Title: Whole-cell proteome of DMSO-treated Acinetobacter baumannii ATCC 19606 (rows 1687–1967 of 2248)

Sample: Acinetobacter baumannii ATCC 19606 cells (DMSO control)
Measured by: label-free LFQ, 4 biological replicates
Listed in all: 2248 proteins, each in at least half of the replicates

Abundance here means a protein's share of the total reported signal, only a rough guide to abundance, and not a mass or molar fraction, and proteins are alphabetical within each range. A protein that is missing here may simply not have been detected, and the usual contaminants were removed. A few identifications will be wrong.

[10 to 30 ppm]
gene	name
csrA	Translational regulator CsrA
cueR	Cu(I)-responsive transcriptional regulator
cvpA	CvpA family protein
cysQ	3(2),5-bisphosphate nucleotidase CysQ
D0C6V2	3-oxoacid CoA-transferase, B subunit
D0CEQ5	D-serine/D-alanine/glycine transporter
ftsB	Cell division protein FtsB
gltS	Sodium/glutamate symporter
greB	Transcription elongation factor GreB
gudD	Glucarate dehydratase
hemA	Glutamyl-tRNA reductase
HMPREF0010_00006	Toxin-antitoxin system, toxin component, Bro domain protein
HMPREF0010_00016	Lysozyme
HMPREF0010_00020	Secretory lipase
HMPREF0010_00027	LysR substrate binding domain protein
HMPREF0010_00045	Mutator mutT protein
HMPREF0010_00078	Peptidase_M48 domain-containing protein
HMPREF0010_00105	DUF815 domain-containing protein
HMPREF0010_00138	Response regulator receiver domain protein
HMPREF0010_00157	MJ0042 family finger-like domain protein
HMPREF0010_00162	Circularly permuted ATP-grasp type 2 domain-containing protein
HMPREF0010_00184	Luciferase family oxidoreductase, FMN-dependent, PP_0088 family
HMPREF0010_00196	ThiF family protein
HMPREF0010_00199	Putative 2-amino-4-hydroxy-6-hydroxymethyldihydropteridine diphosphokinase
HMPREF0010_00206	Uncharacterized protein
HMPREF0010_00221	Pseudouridine synthase
HMPREF0010_00235	Class I glutamine amidotransferase
HMPREF0010_00241	Hydrolase, alpha/beta domain protein
HMPREF0010_00244	Putative 5-carboxymethyl-2-hydroxymuconate delta isomerase
HMPREF0010_00253	Glutathione S-transferase, N-terminal domain protein
HMPREF0010_00264	Uncharacterized protein
HMPREF0010_00269	TonB-dependent siderophore receptor
HMPREF0010_00295	Acyl-CoA thioester hydrolase, YbgC/YbaW family
HMPREF0010_00322	MoaD/ThiS family protein
HMPREF0010_00341	Uncharacterized protein
HMPREF0010_00366	Toxin-antitoxin system, toxin component, GNAT family
HMPREF0010_00367	Transcriptional regulator, AsnC family
HMPREF0010_00376	Diguanylate cyclase (GGDEF) domain protein
HMPREF0010_00426	Vir_act_alpha_C domain-containing protein
HMPREF0010_00472	Oxidoreductase, short chain dehydrogenase/reductase family protein
HMPREF0010_00502	Transcriptional regulator, Rrf2 family
HMPREF0010_00560	LlaJI restriction endonuclease
HMPREF0010_00580	Helicase C-terminal domain protein
HMPREF0010_00649	Uncharacterized protein
HMPREF0010_00690	Hydrolase, alpha/beta domain protein
HMPREF0010_00692	Uncharacterized protein
HMPREF0010_00716	Histidine acid phosphatase
HMPREF0010_00753	Adenylate/guanylate cyclase catalytic domain protein
HMPREF0010_00756	Uncharacterized protein
HMPREF0010_00758	Glutathione S-transferase, N-terminal domain protein
HMPREF0010_00760	Semialdehyde dehydrogenase, NAD binding domain protein
HMPREF0010_00771	ABC transporter, substrate-binding protein, family 5
HMPREF0010_00800	Putative DNA polymerase III, delta subunit
HMPREF0010_00814	Lipoprotein
HMPREF0010_00825	MaoC-like protein
HMPREF0010_00845	Toxin-antitoxin system, toxin component, GNAT family
HMPREF0010_00861	Uncharacterized protein
HMPREF0010_00874	HTH cro/C1-type domain-containing protein
HMPREF0010_00879	Transcriptional regulator, TetR family
HMPREF0010_00880	Acyltransferase
HMPREF0010_00886	ABC transporter, permease protein
HMPREF0010_00936	Uncharacterized protein
HMPREF0010_00942	Bacterial cytochrome ubiquinol oxidase
HMPREF0010_00959	Acetyltransferase, GNAT family
HMPREF0010_00968	Oxidoreductase, short chain dehydrogenase/reductase family protein
HMPREF0010_00984	Transcriptional regulator, AsnC family
HMPREF0010_00993	Iron-containing redox enzyme family protein
HMPREF0010_01006	Transcriptional regulator, TetR family
HMPREF0010_01012	LysR substrate binding domain protein
HMPREF0010_01015	Acyl-CoA dehydrogenase, C-terminal domain protein
HMPREF0010_01025	3-hydroxy-acyl-CoA dehydrogenase
HMPREF0010_01055	Amino acid synthesis family protein
HMPREF0010_01059	Catalase-related peroxidase
HMPREF0010_01096	Transcriptional regulator, GntR family
HMPREF0010_01098	Dihydrodipicolinate synthetase family
HMPREF0010_01106	Putative guanine deaminase
HMPREF0010_01122	Type VI secretion system lysozyme-related protein
HMPREF0010_01146	Filamentous hemeagglutinin family domain protein
HMPREF0010_01158	Acetyltransferase, GNAT family
HMPREF0010_01164	DUF2147 domain-containing protein
HMPREF0010_01175	Acetyltransferase, GNAT family
HMPREF0010_01181	Putative YigZ family protein
HMPREF0010_01182	Membrane fusion protein (MFP) family protein
HMPREF0010_01195	Pilus assembly protein FilC
HMPREF0010_01197	FilE C-terminal domain-containing protein
HMPREF0010_01199	Hydrolase, NUDIX family
HMPREF0010_01212	Cation efflux protein transmembrane domain-containing protein
HMPREF0010_01267	Cold-shock DNA-binding domain protein
HMPREF0010_01270	Uncharacterized protein
HMPREF0010_01299	Transcriptional regulator, GntR family
HMPREF0010_01307	Hydrolase
HMPREF0010_01327	Uncharacterized protein
HMPREF0010_01334	Tetratricopeptide repeat protein
HMPREF0010_01395	OsmC-like protein
HMPREF0010_01396	VOC domain-containing protein
HMPREF0010_01401	4HBT domain-containing protein
HMPREF0010_01402	Efflux pump membrane protein
HMPREF0010_01420	Uncharacterized protein
HMPREF0010_01434	CRISPR-associated helicase Cas3
HMPREF0010_01437	Uncharacterized protein
HMPREF0010_01438	Uncharacterized protein
HMPREF0010_01479	Transcriptional regulator, IclR family, C-terminal domain protein
HMPREF0010_01532	Activator of Hsp90 ATPase homologue 1/2-like C-terminal domain-containing protein
HMPREF0010_01631	Stage II sporulation protein E
HMPREF0010_01655	DUF1768 domain-containing protein
HMPREF0010_01672	ComEA protein
HMPREF0010_01695	Endoribonuclease L-PSP
HMPREF0010_01697	Hydrolase, TatD family
HMPREF0010_01713	Macrolide export ATP-binding/permease protein MacB
HMPREF0010_01742	Transporter, gluconate:H+ symporter family
HMPREF0010_01766	Uncharacterized protein
HMPREF0010_01804	SlyX family protein
HMPREF0010_01818	LprI domain-containing protein
HMPREF0010_01819	Uncharacterized protein
HMPREF0010_01825	LysR substrate binding domain protein
HMPREF0010_01832	Lactamase_B domain-containing protein
HMPREF0010_01844	Oxidoreductase, short chain dehydrogenase/reductase family protein
HMPREF0010_01877	CorA-like protein
HMPREF0010_01892	DNA helicase
HMPREF0010_01917	Auxiliary transport protein, membrane fusion protein (MFP) family protein
HMPREF0010_01943	DUF4442 domain-containing protein
HMPREF0010_01960	Type II secretion system protein N
HMPREF0010_01972	Type I secretion outer membrane protein, TolC family
HMPREF0010_01985	FeoA domain protein
HMPREF0010_02023	YchJ-like middle NTF2-like domain-containing protein
HMPREF0010_02040	Uncharacterized protein
HMPREF0010_02065	Diacylglycerol kinase catalytic domain protein
HMPREF0010_02089	Glycerate kinase
HMPREF0010_02138	RNA polymerase factor sigma-70
HMPREF0010_02191	4HBT domain-containing protein
HMPREF0010_02194	DnaJ domain protein
HMPREF0010_02204	Uncharacterized protein
HMPREF0010_02237	Uncharacterized protein
HMPREF0010_02247	Flavodoxin-like protein
HMPREF0010_02280	GTPase
HMPREF0010_02290	Pirin family protein
HMPREF0010_02291	Serine/threonine dehydratase
HMPREF0010_02292	YheO-like protein
HMPREF0010_02300	Periplasmic binding protein
HMPREF0010_02369	Site-specific recombinase, phage integrase family
HMPREF0010_02378	Uncharacterized protein
HMPREF0010_02381	Pentapeptide repeat protein
HMPREF0010_02390	Uncharacterized protein
HMPREF0010_02397	Uncharacterized protein
HMPREF0010_02430	AAA_13 domain-containing protein
HMPREF0010_02438	LysR substrate binding domain protein
HMPREF0010_02453	Uncharacterized protein
HMPREF0010_02491	Sel1 repeat protein
HMPREF0010_02499	Uncharacterized protein
HMPREF0010_02530	O-antigen polymerase
HMPREF0010_02615	RND transporter
HMPREF0010_02619	Uncharacterized protein
HMPREF0010_02672	UPF0761 membrane protein HMPREF0010_02672
HMPREF0010_02686	Oxidoreductase, 2OG-Fe(II) oxygenase family protein
HMPREF0010_02740	ATPase/histidine kinase/DNA gyrase B/HSP90 domain protein
HMPREF0010_02743	Stearoyl-CoA 9-desaturase
HMPREF0010_02750	DUF1543 domain-containing protein
HMPREF0010_02759	Metallo-beta-lactamase domain protein
HMPREF0010_02766	Acetyltransferase, GNAT family
HMPREF0010_02831	Uncharacterized protein
HMPREF0010_02843	Uncharacterized protein
HMPREF0010_02848	Flavodoxin-like protein
HMPREF0010_02859	Uncharacterized protein
HMPREF0010_02861	Nodulation efficiency protein D
HMPREF0010_02863	Acyltransferase
HMPREF0010_02867	ATPase/histidine kinase/DNA gyrase B/HSP90 domain protein
HMPREF0010_02877	SnoaL-like domain-containing protein
HMPREF0010_02884	Site-specific recombinase family protein
HMPREF0010_02895	Amino acid permease
HMPREF0010_02920	Transporter, CPA2 family
HMPREF0010_02938	TonB-dependent receptor
HMPREF0010_02942	Site-specific recombinase, phage integrase family
HMPREF0010_02960	Uncharacterized protein
HMPREF0010_02983	Uncharacterized protein
HMPREF0010_03029	Uncharacterized protein
HMPREF0010_03032	Transcriptional regulator, AraC family
HMPREF0010_03137	Site-specific recombinase, phage integrase family
HMPREF0010_03174	LysM domain protein
HMPREF0010_03205	Transcriptional regulator, PadR family
HMPREF0010_03206	Nucleotidyltransferase domain protein
HMPREF0010_03243	SnoaL-like polyketide cyclase
HMPREF0010_03261	DarT domain-containing protein
HMPREF0010_03349	Transcriptional regulator, TetR family
HMPREF0010_03407	UPF0260 protein HMPREF0010_03407
HMPREF0010_03527	HTH asnC-type domain-containing protein
HMPREF0010_03546	Transporter, major facilitator family protein
HMPREF0010_03570	Uncharacterized protein
HMPREF0010_03611	Transcriptional regulator, HxlR family
HMPREF0010_03625	Peptidase S24-like protein
HMPREF0010_03635	Copper-exporting ATPase
HMPREF0010_03662	Uncharacterized protein
HMPREF0010_03705	Ser/Thr phosphatase family protein
HMPREF0010_03706	Phospholipase D domain protein
HMPREF0010_03729	DUF4256 domain-containing protein
HMPREF0010_03752	DNA-binding helix-turn-helix protein
HMPREF0010_03755	SMI1_KNR4 domain-containing protein
holA	DNA polymerase III, delta subunit
hslR	Heat shock protein 15
ispD	2-C-methyl-D-erythritol 4-phosphate cytidylyltransferase
ispE	4-diphosphocytidyl-2-C-methyl-D-erythritol kinase
kdpE	KDP operon transcriptional regulatory protein KdpE
kptA	Probable RNA 2-phosphotransferase
maf	Nucleoside triphosphate pyrophosphatase
mtgA	Biosynthetic peptidoglycan transglycosylase
npdA	NAD-dependent deacetylase
otsB	Trehalose 6-phosphate phosphatase
paaJ	Phenylacetate-CoA oxygenase, PaaJ subunit
paaX	Phenylacetic acid degradation operon negative regulatory protein PaaX
pcaD	3-oxoadipate enol-lactonase
pgsA	CDP-diacylglycerol--glycerol-3-phosphate 3-phosphatidyltransferase
pilG	Protein PilG
pqqE	PqqA peptide cyclase
priA	Primosomal protein N
proY	Proline-specific permease ProY
quiA	Quinate/shikimate dehydrogenase (Pyrroloquinoline-quinone)
recC	RecBCD enzyme subunit RecC
recD	RecBCD enzyme subunit RecD
recO	DNA repair protein RecO
recX	Regulatory protein RecX
rlmH	Ribosomal RNA large subunit methyltransferase H
rnhB	Ribonuclease HII
sbcD	Nuclease SbcCD subunit D
ssuD	Alkanesulfonate monooxygenase
tauA	Taurine ABC transporter, periplasmic binding protein
tauD	Taurine dioxygenase
tilS	tRNA(Ile)-lysidine synthase
trpF	N-(5-phosphoribosyl)anthranilate isomerase
ubiC	Probable chorismate pyruvate-lyase
ureE	Urease accessory protein UreE
xseA	Exodeoxyribonuclease 7 large subunit
znuC	Zinc import ATP-binding protein ZnuC

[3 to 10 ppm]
gene	protein name
argT	Lysine/arginine/ornithine ABC transporter, periplasmic lysine/arginine/ornithine-binding protein ArgT
cadR	Cd(II)/Pb(II)-responsive transcriptional regulator
gmk	Guanylate kinase
HMPREF0010_00079	Uncharacterized protein
HMPREF0010_00106	Transcriptional regulator, GntR family
HMPREF0010_00136	Methyltransferase domain protein
HMPREF0010_00339	Uncharacterized protein
HMPREF0010_00390	Uncharacterized protein
HMPREF0010_00400	Uncharacterized protein
HMPREF0010_00465	Transcriptional regulator, MarR family
HMPREF0010_00669	TIGR01244 family protein
HMPREF0010_00671	Sigma-54 interaction domain protein
HMPREF0010_00722	HAD hydrolase, family IA, variant 3
HMPREF0010_00912	Putative proton/sodium-glutamate symport protein GltT
HMPREF0010_01052	Luciferase-like monooxygenase
HMPREF0010_01057	DUF1330 domain-containing protein
HMPREF0010_01104	Winged helix-turn-helix domain-containing protein
HMPREF0010_01314	Segregation and condensation protein A
HMPREF0010_01352	Uncharacterized protein
HMPREF0010_01436	Uncharacterized protein
HMPREF0010_01447	Dihydrodipicolinate synthetase family
HMPREF0010_01455	PGAP1-like protein
HMPREF0010_01492	Thiamine pyrophosphate enzyme, C-terminal TPP binding domain protein
HMPREF0010_01570	Hep/Hag repeat protein
HMPREF0010_01628	SH3b domain-containing protein
HMPREF0010_01716	Bax inhibitor-1/YccA family protein
HMPREF0010_01894	NADH-ubiquinone/plastoquinone (Complex I) family protein
HMPREF0010_01899	Putative monovalent cation/H+ antiporter subunit G
HMPREF0010_02295	Condensation domain protein
HMPREF0010_02312	Isochorismate synthase
HMPREF0010_02394	Uncharacterized protein
HMPREF0010_02735	Glutathione S-transferase, C-terminal domain protein
HMPREF0010_02905	Uncharacterized protein
HMPREF0010_02997	Toxin-antitoxin system, toxin component, Fic family
HMPREF0010_02998	Uncharacterized protein
HMPREF0010_03019	Cache domain-containing protein
HMPREF0010_03055	GMC oxidoreductase
HMPREF0010_03217	Hydrolase, alpha/beta domain protein
HMPREF0010_03372	Ankyrin repeat protein
HMPREF0010_03395	LysR substrate binding domain protein
HMPREF0010_03569	Uncharacterized protein
HMPREF0010_03607	Uncharacterized protein
HMPREF0010_03628	Uncharacterized protein
lrp	Leucine-responsive regulatory protein
phnW	2-aminoethylphosphonate--pyruvate transaminase
recB	RecBCD enzyme subunit RecB
recR	Recombination protein RecR
rluA	Pseudouridine synthase A
rsmC	Ribosomal RNA small subunit methyltransferase C
tag	DNA-3-methyladenine glycosylase 1